== WD repeat-containing protein jip5 (jip5) in Neurospora crassa ==

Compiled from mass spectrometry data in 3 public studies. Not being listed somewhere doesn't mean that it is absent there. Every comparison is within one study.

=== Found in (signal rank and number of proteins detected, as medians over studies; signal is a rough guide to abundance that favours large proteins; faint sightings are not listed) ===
conidia [#1100 of 3600 (1 study)]
cultured cells [#1600 of 3200 (2 studies, 1500 to 1800)]
mycelium [#1900 of 3600 (1 study)]